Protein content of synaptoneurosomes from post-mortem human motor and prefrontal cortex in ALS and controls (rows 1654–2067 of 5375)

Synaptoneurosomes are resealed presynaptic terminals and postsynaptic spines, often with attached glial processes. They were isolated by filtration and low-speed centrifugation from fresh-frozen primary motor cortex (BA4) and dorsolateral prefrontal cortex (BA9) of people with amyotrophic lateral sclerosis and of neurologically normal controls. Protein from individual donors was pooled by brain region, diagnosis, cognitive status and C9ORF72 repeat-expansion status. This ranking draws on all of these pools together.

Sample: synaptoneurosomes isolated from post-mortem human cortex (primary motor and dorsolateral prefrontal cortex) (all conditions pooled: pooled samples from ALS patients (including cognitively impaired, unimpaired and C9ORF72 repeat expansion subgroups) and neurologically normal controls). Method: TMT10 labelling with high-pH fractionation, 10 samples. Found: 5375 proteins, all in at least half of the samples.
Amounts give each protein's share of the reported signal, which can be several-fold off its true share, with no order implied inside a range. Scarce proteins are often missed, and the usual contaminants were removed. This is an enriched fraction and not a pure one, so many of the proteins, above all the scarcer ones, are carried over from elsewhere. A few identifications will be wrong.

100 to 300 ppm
Symbol	Protein	Known location
AARS2	Alanine--tRNA ligase, mitochondrial	mitochondrion
AARSD1	Alanyl-tRNA editing protein Aarsd1	cytoplasm
AASDHPPT	L-aminoadipate-semialdehyde dehydrogenase-phosphopantetheinyl transferase	cytoplasm and cytosol
ABCE1	ATP-binding cassette sub-family E member 1	cytoplasm and mitochondrion
ABCF2	ATP-binding cassette sub-family F member 2	
ABHD11	sn-1-specific diacylglycerol lipase ABHD11	mitochondrion
ABI2	Abl interactor 2	cytoplasm and nucleus
ACAT2	Acetyl-CoA acetyltransferase, cytosolic	cytoplasm and cytosol
ACSL1	Long-chain-fatty-acid--CoA ligase 1	mitochondrion and peroxisome
ACSS2	Acetyl-coenzyme A synthetase, cytoplasmic	cytoplasm and cytosol
ACTR10	Actin-related protein 10	cytoplasm and cytoskeleton
ACYP1	Acylphosphatase-1	
ADAM23	Disintegrin and metalloproteinase domain-containing protein 23	cell membrane and secreted
AFG1L	AFG1-like ATPase	mitochondrion
AGAP1	Arf-GAP with GTPase, ANK repeat and PH domain-containing protein 1	cytoplasm
AGPS	Alkyldihydroxyacetonephosphate synthase, peroxisomal	peroxisome
AIFM3	Apoptosis-inducing factor 3	mitochondrion
AIMP1	Aminoacyl tRNA synthase complex-interacting multifunctional protein 1	nucleus and cytoplasm
AIP	AH receptor-interacting protein	cytoplasm
AJM1	Apical junction component 1 homolog	apical cell membrane and cell projection
AKAP10	A-kinase anchor protein 10, mitochondrial	mitochondrion and membrane
ALDH18A1	Delta-1-pyrroline-5-carboxylate synthase	mitochondrion
ALDH1B1	Aldehyde dehydrogenase X, mitochondrial	mitochondrion
APBB1	Amyloid beta precursor protein binding family B member 1	cell membrane and cytoplasm
APOO	MICOS complex subunit MIC26	mitochondrion and secreted
APOOL	MICOS complex subunit MIC27	mitochondrion
ARF6	ADP-ribosylation factor 6	cytoplasm and cytosol
ARHGAP44	Rho GTPase-activating protein 44	cell projection and dendritic spine
ARL6IP5	PRA1 family protein 3	endoplasmic reticulum and cell membrane
ARL8B	ADP-ribosylation factor-like protein 8B	late endosome membrane and lysosome
ARPC5	Actin-related protein 2/3 complex subunit 5	cytoplasm and cytoskeleton
ARRB1	Beta-arrestin-1	cytoplasm and nucleus
ASRGL1	Isoaspartyl peptidase/L-asparaginase	cytoplasm
ASS1	Argininosuccinate synthase	cytoplasm and cytosol
ATAT1	Alpha-tubulin N-acetyltransferase 1	cytoplasm and membrane
ATCAY	Caytaxin	cell projection and axon
ATG3	Ubiquitin-like-conjugating enzyme ATG3	cytoplasm
ATG7	Ubiquitin-like modifier-activating enzyme ATG7	cytoplasm and preautophagosomal structure
ATL2	Atlastin-2	endoplasmic reticulum
ATP1B3	Sodium/potassium-transporting ATPase subunit beta-3	apical cell membrane and basolateral cell membrane
ATP5MF	ATP synthase F(0) complex subunit f, mitochondrial	mitochondrion
ATP6V1F	V-type proton ATPase subunit F	cytoplasmic vesicle and secretory vesicle
ATPAF1	ATP synthase mitochondrial F1 complex assembly factor 1	mitochondrion
ATXN10	Ataxin-10	cytoplasm and perinuclear region
B4GAT1	Beta-1,4-glucuronyltransferase 1	Golgi
BAG5	BAG family molecular chaperone regulator 5	
BCAP29	B-cell receptor-associated protein 29	endoplasmic reticulum
BCKDHB	2-oxoisovalerate dehydrogenase subunit beta, mitochondrial	mitochondrion
BCL2L13	Bcl-2-like protein 13	mitochondrion and nucleus
BDH2	Dehydrogenase/reductase SDR family member 6	cytoplasm
BLTP1	Bridge-like lipid transfer protein family member 1	cell membrane and endoplasmic reticulum
BLVRA	Biliverdin reductase A	cytoplasm and cytosol
BLVRB	Flavin reductase (NADPH)	cytoplasm
C1orf198	Uncharacterized protein C1orf198	cytoplasm
CACNA2D2	Voltage-dependent calcium channel subunit alpha-2/delta-2	membrane
CACNB1	Voltage-dependent L-type calcium channel subunit beta-1	cell membrane and sarcolemma
CACNG3	Voltage-dependent calcium channel gamma-3 subunit	membrane
CALCOCO1	Calcium-binding and coiled-coil domain-containing protein 1	cytoplasm and nucleus
CAMSAP1	Calmodulin-regulated spectrin-associated protein 1	cytoplasm and cytoskeleton
CAPG	Macrophage-capping protein	nucleus and cytoplasm
CAPNS1	Calpain small subunit 1	cytoplasm and cell membrane
CC2D1A	Coiled-coil and C2 domain-containing protein 1A	cytoplasm and nucleus
CC2D1B	Coiled-coil and C2 domain-containing protein 1B	nucleus
CCAR2	Cell cycle and apoptosis regulator protein 2	nucleus and cytoplasm
CCDC136	Coiled-coil domain-containing protein 136	cytoplasmic vesicle and secretory vesicle
CCDC47	PAT complex subunit CCDC47	endoplasmic reticulum and rough endoplasmic reticulum membrane
CCDC93	Coiled-coil domain-containing protein 93	early endosome
CD38	ADP-ribosyl cyclase/cyclic ADP-ribose hydrolase 1	cell surface and membrane
CD59	CD59 glycoprotein	cell membrane and secreted
CDC42BPA	Serine/threonine-protein kinase MRCK alpha	cytoplasm and cell projection
CDC42EP1	Cdc42 effector protein 1	endomembrane system and cytoplasm
CDK18	Cyclin-dependent kinase 18	
CHMP3	Charged multivesicular body protein 3	cytoplasm and cytosol
CMAS	N-acylneuraminate cytidylyltransferase	nucleus
CMBL	Carboxymethylenebutenolidase homolog	cytoplasm and cytosol
CMPK1	UMP-CMP kinase	nucleus and cytoplasm
CNKSR2	Connector enhancer of kinase suppressor of ras 2	cytoplasm and membrane
CNPY2	Protein canopy homolog 2	endoplasmic reticulum
CNTNAP5	Contactin-associated protein-like 5	membrane
COA7	Cytochrome c oxidase assembly factor 7	mitochondrion
COPS3	COP9 signalosome complex subunit 3	cytoplasm and nucleus
COPS5	COP9 signalosome complex subunit 5	cytoplasm and cytosol
COQ9	Ubiquinone biosynthesis protein COQ9, mitochondrial	mitochondrion
CORO1B	Coronin-1B	cytoplasm and cytoskeleton
CPNE1	Copine-1	nucleus and cytoplasm
CPNE4	Copine-4	
CRABP1	Cellular retinoic acid-binding protein 1	cytoplasm
CRIP2	Cysteine-rich protein 2	
CRK	Adapter molecule crk	cytoplasm and cell membrane
CSK	Tyrosine-protein kinase CSK	cytoplasm and cell membrane
CSNK2B	Casein kinase II subunit beta	nucleus
CST3	Cystatin-C	secreted
CTPS1	CTP synthase 1	cytoplasm and cytosol
CYLD	Ubiquitin carboxyl-terminal hydrolase CYLD	cytoplasm and perinuclear region
DAB2IP	Disabled homolog 2-interacting protein	cytoplasm and cell membrane
DAG1	Dystroglycan 1	secreted and extracellular space
DDHD2	Triacylglycerol hydrolase DDHD2	cytoplasm and cytosol
DDX5	Probable ATP-dependent RNA helicase DDX5	nucleus and nucleolus
DDX6	Probable ATP-dependent RNA helicase DDX6	cytoplasm and p-body
DGKZ	Diacylglycerol kinase zeta	nucleus and cytoplasm
DHRS4	Dehydrogenase/reductase SDR family member 4	peroxisome and nucleus
DHX15	ATP-dependent RNA helicase DHX15	nucleus and nucleolus
DIP2A	Disco-interacting protein 2 homolog A	cell membrane and mitochondrion
DLG1	Disks large homolog 1	cell membrane and basolateral cell membrane
DMAC2L	ATP synthase subunit s, mitochondrial	mitochondrion
DNAJC19	Mitochondrial import inner membrane translocase subunit TIM14	mitochondrion
DOCK9	Dedicator of cytokinesis protein 9	endomembrane system
DPP3	Dipeptidyl peptidase 3	cytoplasm and cytosol
DYNLL2	Dynein light chain 2, cytoplasmic	cytoplasm and cytoskeleton
ECI2	Enoyl-CoA delta isomerase 2	mitochondrion and peroxisome
EDIL3	EGF-like repeat and discoidin I-like domain-containing protein 3	secreted
EFR3A	Protein EFR3 homolog A	cell membrane and cytoplasm
EHD1	EH domain-containing protein 1	recycling endosome membrane and early endosome membrane
EIF1AX/EIF1AY	Eukaryotic translation initiation factor 1A, X-chromosomal	cytoplasm
EIF3E	Eukaryotic translation initiation factor 3 subunit E	cytoplasm and nucleus
EIF3H	Eukaryotic translation initiation factor 3 subunit H	cytoplasm
EIF3I	Eukaryotic translation initiation factor 3 subunit I	cytoplasm
EIF3J	Eukaryotic translation initiation factor 3 subunit J	cytoplasm
EIF4A2	Eukaryotic initiation factor 4A-II	
EIF4G3	Eukaryotic translation initiation factor 4 gamma 3	
EMC1	ER membrane protein complex subunit 1	endoplasmic reticulum
ENOPH1	Enolase-phosphatase E1	cytoplasm and nucleus
ENSA	Alpha-endosulfine	cytoplasm
EPDR1	Mammalian ependymin-related protein 1	lysosome and secreted
ERAP1	Endoplasmic reticulum aminopeptidase 1	endoplasmic reticulum
ERC1	ELKS/Rab6-interacting/CAST family member 1	cytoplasm and cytoskeleton
ERI3	ERI1 exoribonuclease 3	
ERLEC1	Endoplasmic reticulum lectin 1	endoplasmic reticulum
ESYT2	Extended synaptotagmin-2	cell membrane and endoplasmic reticulum
ETF1	Eukaryotic peptide chain release factor subunit 1	cytoplasm
EVI5L	EVI5-like protein	
EVL	Ena/VASP-like protein	cytoplasm and cytoskeleton
EXOC6	Exocyst complex component 6	cytoplasm and perinuclear region
FAM136A	Protein FAM136A	
FBXL20	F-box/LRR-repeat protein 20	cytoplasm
FECH	Ferrochelatase, mitochondrial	mitochondrion
FGG	Fibrinogen gamma chain	secreted
FOLH1/FOLH1B	Glutamate carboxypeptidase 2	cell membrane and cytoplasm
FRY	Protein furry homolog	cytoplasm and cytoskeleton
FXYD6	FXYD domain-containing ion transport regulator 6	cell membrane
GABRB1	Gamma-aminobutyric acid receptor subunit beta-1	postsynaptic cell membrane and cell membrane
GABRG2	Gamma-aminobutyric acid receptor subunit gamma-2	postsynaptic cell membrane and cell membrane
GCDH	Glutaryl-CoA dehydrogenase, mitochondrial	mitochondrion
GDAP1L1	Ganglioside-induced differentiation-associated protein 1-like 1	
GDPD1	Lysophospholipase D GDPD1	cytoplasm and membrane
GET3	ATPase GET3	cytoplasm and endoplasmic reticulum
GFOD1	Glucose-fructose oxidoreductase domain-containing protein 1	secreted
GGA3	ADP-ribosylation factor-binding protein GGA3	Golgi and endosome membrane
GGCT	Gamma-glutamylcyclotransferase	
GGH	Gamma-glutamyl hydrolase	secreted and extracellular space
GHDC	GH3 domain-containing protein	endoplasmic reticulum and nucleus
GLG1	Golgi apparatus protein 1	Golgi and cytoplasm
GMPR2	GMP reductase 2	
GNA11	Guanine nucleotide-binding protein subunit alpha-11	cell membrane and cytoplasm
GNAI1	Guanine nucleotide-binding protein G(i) subunit alpha-1	nucleus and cytoplasm
GNB4	Guanine nucleotide-binding protein subunit beta-4	
GNPDA1	Glucosamine-6-phosphate deaminase 1	cytoplasm
GNPDA2	Glucosamine-6-phosphate deaminase 2	cytoplasm
GOLGA3	Golgin subfamily A member 3	cytoplasm and Golgi
GORASP2	Golgi reassembly-stacking protein 2	Golgi and endoplasmic reticulum
GPSM1	G-protein-signaling modulator 1	cytoplasm and cytosol
GPX1	Glutathione peroxidase 1	cytoplasm and mitochondrion
GRIN2A	Glutamate receptor ionotropic, NMDA 2A	cell projection and dendritic spine
GRK2	Beta-adrenergic receptor kinase 1	cytoplasm and cell membrane
GSTM2	Glutathione S-transferase Mu 2	cytoplasm
GUCY1A2	Guanylate cyclase soluble subunit alpha-2	cytoplasm
H1-10	Histone H1.10	nucleus and chromosome
HBS1L	HBS1-like protein	cytoplasm
HDAC11	Histone deacetylase 11	nucleus
HDGF	Hepatoma-derived growth factor	nucleus and cytoplasm
HDHD2	Haloacid dehalogenase-like hydrolase domain-containing protein 2	
HEBP1	Heme-binding protein 1	cytoplasm
HIBCH	3-hydroxyisobutyryl-CoA hydrolase, mitochondrial	mitochondrion
HINT1	Adenosine 5'-monophosphoramidase HINT1	cytoplasm and nucleus
HNRNPA3	Heterogeneous nuclear ribonucleoprotein A3	nucleus
HNRNPH1	Heterogeneous nuclear ribonucleoprotein H	nucleus and nucleoplasm
HNRNPR	Heterogeneous nuclear ribonucleoprotein R	nucleus and microsome
HOOK3	Protein Hook homolog 3	cytoplasm and cytoskeleton
HPCA	Neuron-specific calcium-binding protein hippocalcin	cytoplasm and cytosol
HPCAL4	Hippocalcin-like protein 4	
HTRA2	Serine protease HTRA2, mitochondrial	mitochondrion and endoplasmic reticulum
HYCC2	Hyccin 2	cytoplasm and cytosol
IGBP1	Immunoglobulin-binding protein 1	cytoplasm
IGSF21	Immunoglobulin superfamily member 21	postsynaptic cell membrane
IGSF9B	Protein turtle homolog B	postsynaptic cell membrane and postsynaptic density
INSR	Insulin receptor	cell membrane and late endosome
ISCU	Iron-sulfur cluster assembly enzyme ISCU	mitochondrion and cytoplasm
ITPR2	Inositol 1,4,5-trisphosphate-gated calcium channel ITPR2	endoplasmic reticulum and cytoplasmic vesicle
JAKMIP3	Janus kinase and microtubule-interacting protein 3	Golgi
KARS1	Lysine--tRNA ligase	cytoplasm and cytosol
KATNAL1	Katanin p60 ATPase-containing subunit A-like 1	cytoplasm and cytoskeleton
KATNB1	Katanin p80 WD40 repeat-containing subunit B1	cytoplasm and cytoskeleton
KHSRP	Far upstream element-binding protein 2	nucleus and cytoplasm
KIF3B	Kinesin-like protein KIF3B	cytoplasm and cytoskeleton
KIF5A	Kinesin heavy chain isoform 5A	cytoplasm and perinuclear region
KPNA4	Importin subunit alpha-3	cytoplasm and nucleus
KYAT1	Kynurenine--oxoglutarate transaminase 1	cytoplasm and cytosol
LACTB	Serine beta-lactamase-like protein LACTB, mitochondrial	mitochondrion
LAMP2	Lysosome-associated membrane glycoprotein 2	lysosome and endosome membrane
LGALS3BP	Galectin-3-binding protein	secreted and extracellular space
LIPE	Hormone-sensitive lipase	cell membrane and membrane
LMAN2	Vesicular integral-membrane protein VIP36	endoplasmic reticulum and Golgi
LNPEP	Leucyl-cystinyl aminopeptidase	cell membrane and secreted
LNPK	Endoplasmic reticulum junction formation protein lunapark	endoplasmic reticulum
LRPAP1	Alpha-2-macroglobulin receptor-associated protein	rough endoplasmic reticulum lumen and endoplasmic reticulum
LRRC7	Leucine-rich repeat-containing protein 7	cytoplasm and postsynaptic density
LUZP1	Leucine zipper protein 1	cytoplasm and cytoskeleton
LYPLAL1	Lysophospholipase-like protein 1	cytoplasm and cytosol
MACROD1	ADP-ribose glycohydrolase MACROD1	nucleus
MAGED2	Melanoma-associated antigen D2	
MAGI3	Membrane-associated guanylate kinase, WW and PDZ domain-containing protein 3	cell membrane and cell junction
MAP1LC3A	Microtubule-associated protein 1 light chain 3 alpha	cytoplasmic vesicle and autophagosome membrane
MAP7D2	MAP7 domain-containing protein 2	cytoplasm and cytoskeleton
MAST3	Microtubule-associated serine/threonine-protein kinase 3	cytoplasm
MATR3	Matrin-3	nucleus
MBOAT7	Membrane-bound acylglycerophosphatidylinositol O-acyltransferase MBOAT7	endoplasmic reticulum
MCAM	Cell surface glycoprotein MUC18	membrane
MFF	Mitochondrial fission factor	mitochondrion and peroxisome
MICOS13	MICOS complex subunit MIC13	mitochondrion
MIF	Macrophage migration inhibitory factor	secreted and cytoplasm
MLEC	Malectin	endoplasmic reticulum
MLF2	Myeloid leukemia factor 2	cytoplasm and nucleus
MMAA	Methylmalonic aciduria type A protein, mitochondrial	mitochondrion and cytoplasm
MMS19	MMS19 nucleotide excision repair protein homolog	nucleus and cytoplasm
MOBP	Myelin-associated oligodendrocyte basic protein	cytoplasm and perinuclear region
MOGS	Mannosyl-oligosaccharide glucosidase	endoplasmic reticulum
MPC2	Mitochondrial pyruvate carrier 2	mitochondrion
MPST	3-mercaptopyruvate sulfurtransferase	cytoplasm and mitochondrion
MRPS22	Small ribosomal subunit protein mS22	mitochondrion
MRPS23	Small ribosomal subunit protein mS23	mitochondrion
MRPS5	Small ribosomal subunit protein uS5m	mitochondrion
MTDH	Protein LYRIC	endoplasmic reticulum and nucleus
MTHFD1L	Monofunctional C1-tetrahydrofolate synthase, mitochondrial	mitochondrion
MTIF2	Translation initiation factor IF-2, mitochondrial	mitochondrion
MTMR10	Myotubularin-related protein 10	
MTX2	Metaxin-2	mitochondrion
MYDGF	Myeloid-derived growth factor	secreted and endoplasmic reticulum
MYL6	Myosin light polypeptide 6	
NAGK	N-acetyl-D-glucosamine kinase	
NANS	N-acetylneuraminate-9-phosphate synthase	
NAV1	Neuron navigator 1	cytoplasm and cytoskeleton
NCLN	BOS complex subunit NCLN	endoplasmic reticulum
NDUFA3	NADH dehydrogenase [ubiquinone] 1 alpha subcomplex subunit 3	mitochondrion
NDUFA5	NADH dehydrogenase [ubiquinone] 1 alpha subcomplex subunit 5	mitochondrion
NDUFA6	NADH dehydrogenase [ubiquinone] 1 alpha subcomplex subunit 6	mitochondrion
NDUFAF4	NADH dehydrogenase [ubiquinone] 1 alpha subcomplex assembly factor 4	mitochondrion and membrane
NDUFB11	NADH dehydrogenase [ubiquinone] 1 beta subcomplex subunit 11, mitochondrial	mitochondrion
NDUFB4	NADH dehydrogenase [ubiquinone] 1 beta subcomplex subunit 4	mitochondrion
NDUFS5	NADH dehydrogenase [ubiquinone] iron-sulfur protein 5	mitochondrion
NDUFV3	NADH dehydrogenase [ubiquinone] flavoprotein 3, mitochondrial	mitochondrion
NHERF2	Na(+)/H(+) exchange regulatory cofactor NHE-RF2	endomembrane system and nucleus
NIT2	Omega-amidase NIT2	cytoplasm
NOMO2/NOMO3/NOMO1	BOS complex subunit NOMO2	endoplasmic reticulum
NONO	Non-POU domain-containing octamer-binding protein	nucleus and nucleolus
NPLOC4	Nuclear protein localization protein 4 homolog	cytoplasm and cytosol
NPTX2	Neuronal pentraxin-2	secreted
NRN1	Neuritin	cell membrane and synapse
NUCB1	Nucleobindin-1	Golgi and cytoplasm
NUDCD3	NudC domain-containing protein 3	
NUTF2	Nuclear transport factor 2	cytoplasm and cytosol
OAT	Ornithine aminotransferase, mitochondrial	mitochondrion
OCIAD1	OCIA domain-containing protein 1	endosome
OLFM2	Noelin-2	secreted and synapse
OPA3	Optic atrophy 3 protein	mitochondrion
PAK2	Serine/threonine-protein kinase PAK 2	cytoplasm and nucleus
PAM	Peptidyl-glycine alpha-amidating monooxygenase	cytoplasmic vesicle and secretory vesicle membrane
PCSK1	Neuroendocrine convertase 1	cytoplasmic vesicle and secretory vesicle
PDCD5	Programmed cell death protein 5	
PDE1A	Dual specificity calcium/calmodulin-dependent 3',5'-cyclic nucleotide phosphodiesterase 1A	
PDE1B	Dual specificity calcium/calmodulin-dependent 3',5'-cyclic nucleotide phosphodiesterase 1B	cytoplasm and cytosol
PDE4D	3',5'-cyclic-AMP phosphodiesterase 4D	apical cell membrane and cytoplasm
PDPR	Pyruvate dehydrogenase phosphatase regulatory subunit, mitochondrial	mitochondrion
PEPD	Xaa-Pro dipeptidase	
PEX11B	Peroxisomal membrane protein 11B	peroxisome
PFDN1	Prefoldin subunit 1	
PGLS	6-phosphogluconolactonase	cytoplasm
PGM3	Phosphoacetylglucosamine mutase	
PGP	Glycerol-3-phosphate phosphatase	
PGRMC2	Membrane-associated progesterone receptor component 2	membrane and nucleus
PI4K2A	Phosphatidylinositol 4-kinase type 2-alpha	Golgi and membrane raft
PIK3C3	Phosphatidylinositol 3-kinase catalytic subunit type 3	midbody and late endosome
PIN1	Peptidyl-prolyl cis-trans isomerase NIMA-interacting 1	nucleus and cytoplasm
PITPNM3	Membrane-associated phosphatidylinositol transfer protein 3	endomembrane system
PLCD3	1-phosphatidylinositol 4,5-bisphosphate phosphodiesterase delta-3	membrane and cytoplasm
PLPBP	Pyridoxal phosphate homeostasis protein	
PMVK	Phosphomevalonate kinase	cytoplasm and cytosol
PPA2	Inorganic pyrophosphatase 2, mitochondrial	mitochondrion
PPFIA4	Liprin-alpha-4	cytoplasm and cell surface
PPM1B	Protein phosphatase 1B	cytoplasm and cytosol
PPP3CB	Serine/threonine-protein phosphatase 2B catalytic subunit beta isoform	cytoplasm
PREX1	Phosphatidylinositol 3,4,5-trisphosphate-dependent Rac exchanger 1 protein	cytoplasm and cytosol
PRKAR2A	cAMP-dependent protein kinase type II-alpha regulatory subunit	cytoplasm and cell membrane
PRKCD	Protein kinase C delta type	cytoplasm and perinuclear region
PRMT1	Protein arginine N-methyltransferase 1	nucleus and nucleoplasm
PRPSAP2	Phosphoribosyl pyrophosphate synthase-associated protein 2	
PSMB1	Proteasome subunit beta type-1	cytoplasm and nucleus
PSMD7	26S proteasome non-ATPase regulatory subunit 7	
PTGR1	Prostaglandin reductase 1	cytoplasm
PTGR3	Prostaglandin reductase 3	peroxisome
PTK2	Focal adhesion kinase 1	cell junction and focal adhesion
PTPRA	Receptor-type tyrosine-protein phosphatase alpha	cell membrane and cell junction
PTPRE	Receptor-type tyrosine-protein phosphatase epsilon	cell membrane and cytoplasm
PTPRF	Receptor-type tyrosine-protein phosphatase F	membrane
PURB	Transcriptional regulator protein Pur-beta	nucleus
QARS1	Glutamine--tRNA ligase	cytoplasm and cytosol
RAB11FIP5	Rab11 family-interacting protein 5	cytoplasm and recycling endosome membrane
RAB22A	Ras-related protein Rab-22A	endosome membrane and cell membrane
RAB23	Ras-related protein Rab-23	cell membrane and cytoplasm
RAB24	Ras-related protein Rab-24	cytoplasm and cytosol
RAB4B	Ras-related protein Rab-4B	cell membrane and early endosome membrane
RAB5B	Ras-related protein Rab-5B	cell membrane and early endosome membrane
RAB6B	Ras-related protein Rab-6B	Golgi and endoplasmic reticulum
RALBP1	RalA-binding protein 1	cell membrane and cytoplasm
RALGAPB	Ral GTPase-activating protein subunit beta	
RANBP6	Ran-binding protein 6	cytoplasm and nucleus
RASA2	Ras GTPase-activating protein 2	cytoplasm and perinuclear region
RBBP4	Histone-binding protein RBBP4	nucleus and chromosome
RDH13	Retinol dehydrogenase 13	mitochondrion
REPS2	RalBP1-associated Eps domain-containing protein 2	cytoplasm
RMND1	Required for meiotic nuclear division protein 1 homolog	mitochondrion
RO60	RNA-binding protein RO60	cytoplasm
ROBO2	Roundabout homolog 2	membrane
RPA1	Replication protein A 70 kDa DNA-binding subunit	nucleus and pml body
RPL10	Large ribosomal subunit protein uL16	cytoplasm
RPL10A	Large ribosomal subunit protein uL1	cytoplasm
RPL11	Large ribosomal subunit protein uL5	nucleus and nucleolus
RPL14	Large ribosomal subunit protein eL14	cytoplasm
RPL19	Large ribosomal subunit protein eL19	cytoplasm
RPL23A	Large ribosomal subunit protein uL23	cytoplasm and nucleus
RPL26	Large ribosomal subunit protein uL24	cytoplasm
RPL27	Large ribosomal subunit protein eL27	cytoplasm and cytosol
RPL31	Large ribosomal subunit protein eL31	cytoplasm
RPL35	Large ribosomal subunit protein uL29	cytoplasm
RPL7A	Large ribosomal subunit protein eL8	cytoplasm
RPS10/RPS10P5	Small ribosomal subunit protein eS10	cytoplasm and nucleus
RPS18	Small ribosomal subunit protein uS13	cytoplasm
RPTOR	Regulatory-associated protein of mTOR	lysosome and cytoplasm
RUFY2	RUN and FYVE domain-containing protein 2	nucleus
RUSF1	RUS family member 1	membrane
SCAMP1	Secretory carrier-associated membrane protein 1	Golgi and recycling endosome membrane
SCAMP3	Secretory carrier-associated membrane protein 3	membrane
SCG2	Secretogranin-2	secreted
SCN4B	Sodium channel regulatory subunit beta-4	cell membrane
SDR39U1	Epimerase family protein SDR39U1	
SEC13	Protein SEC13 homolog	cytoplasmic vesicle and copii-coated vesicle membrane
SEC23A	Protein transport protein Sec23A	cytoplasmic vesicle and copii-coated vesicle membrane
SEC62	Translocation protein SEC62	endoplasmic reticulum
SEMA4D	Semaphorin-4D	cell membrane
SERPINB1	Leukocyte elastase inhibitor	secreted and cytoplasm
SERPINB6	Serpin B6	cytoplasm
SERPINE2	Glia-derived nexin	secreted and extracellular space
SGTB	Small glutamine-rich tetratricopeptide repeat-containing protein beta	
SH3GLB1	Endophilin-B1	cytoplasm and Golgi
SHC3	SHC-transforming protein 3	
SLC12A6	Solute carrier family 12 member 6	cell membrane and basolateral cell membrane
SLC15A2	Solute carrier family 15 member 2	apical cell membrane and cytoplasmic vesicle
SLC24A2	Sodium/potassium/calcium exchanger 2	cell membrane
SLC25A1	Tricarboxylate transport protein, mitochondrial	mitochondrion
SLC25A13	Electrogenic aspartate/glutamate antiporter SLC25A13, mitochondrial	mitochondrion
SLC25A46	Mitochondrial outer membrane protein SLC25A46	mitochondrion
SLC2A13	Proton myo-inositol cotransporter	cell membrane
SLC6A7	Sodium-dependent proline transporter	synaptic cell membrane
SMS	Spermine synthase	
SNX30	Sorting nexin-30	early endosome membrane
SPAST	Spastin	membrane and endoplasmic reticulum
SQOR	Sulfide:quinone oxidoreductase, mitochondrial	mitochondrion
STAMBP	STAM-binding protein	nucleus and membrane
STAT3	Signal transducer and activator of transcription 3	cytoplasm and nucleus
STAT5A/STAT5B	Signal transducer and activator of transcription 5A	cytoplasm and nucleus
STK24	Serine/threonine-protein kinase 24	cytoplasm and nucleus
STK39	STE20/SPS1-related proline-alanine-rich protein kinase	cytoplasm and nucleus
STRIP1	Striatin-interacting protein 1	cytoplasm
STRN	Striatin	cytoplasm and membrane
STX12	Syntaxin-12	endosome membrane and Golgi
STXBP5	Syntaxin-binding protein 5	cytoplasm and cell membrane
SUOX	Sulfite oxidase, mitochondrial	mitochondrion
TAB1	TGF-beta-activated kinase 1 and MAP3K7-binding protein 1	cytoplasm and cytosol
TACC1	Transforming acidic coiled-coil-containing protein 1	cytoplasm and nucleus
TAGLN	Transgelin	cytoplasm
TAOK1	Serine/threonine-protein kinase TAO1	cytoplasm
TBC1D15	TBC1 domain family member 15	cytoplasm
TBCB	Tubulin-folding cofactor B	cytoplasm and cytoskeleton
TCEAL5	Transcription elongation factor A protein-like 5	nucleus
TCP11L1	T-complex protein 11-like protein 1	
TECPR2	Tectonin beta-propeller repeat-containing protein 2	
TEX2	Testis-expressed protein 2	endoplasmic reticulum and nucleus
TFG	Protein TFG	endoplasmic reticulum
THNSL1	Threonine synthase-like 1	
THOP1	Thimet oligopeptidase	cytoplasm
TIMM50	Mitochondrial import inner membrane translocase subunit TIM50	mitochondrion and nucleus
TMEM33	Transmembrane protein 33	endoplasmic reticulum and melanosome
TMOD1	Tropomodulin-1	cytoplasm and cytoskeleton
TOM1	Target of Myb1 membrane trafficking protein	cytoplasm and endosome membrane
TRAPPC3	Trafficking protein particle complex subunit 3	Golgi and endoplasmic reticulum
TRAPPC8	Trafficking protein particle complex subunit 8	Golgi
TRHDE	Thyrotropin-releasing hormone-degrading ectoenzyme	membrane
TRIM36	E3 ubiquitin-protein ligase TRIM36	cytoplasm and cytoplasmic vesicle
TRIM9	E3 ubiquitin-protein ligase TRIM9	cytoplasm and cell projection
TSC1	Hamartin	lysosome and cytoplasm
TSC22D2	TSC22 domain family protein 2	
TUBG2/TUBG1	Tubulin gamma-2 chain	cytoplasm and cytoskeleton
UCHL5	Ubiquitin carboxyl-terminal hydrolase isozyme L5	cytoplasm and nucleus
VGF	Neurosecretory protein VGF	secreted and cytoplasmic vesicle
VIPAS39	Spermatogenesis-defective protein 39 homolog	cytoplasm and cytoplasmic vesicle
VPS26A	Vacuolar protein sorting-associated protein 26A	cytoplasm and endosome membrane
VPS45	Vacuolar protein sorting-associated protein 45	Golgi and endosome membrane
VPS8	Vacuolar protein sorting-associated protein 8 homolog	early endosome
VWA8	von Willebrand factor A domain-containing protein 8	mitochondrion and peroxisome
WASL	Actin nucleation-promoting factor WASL	cytoplasm and cytoskeleton
WBP2	WW domain-binding protein 2	cytoplasm and nucleus
WDR13	WD repeat-containing protein 13	nucleus
WDR17	WD repeat-containing protein 17	
YARS2	Tyrosine--tRNA ligase, mitochondrial	mitochondrion
YES1	Tyrosine-protein kinase Yes	cell membrane and cytoplasm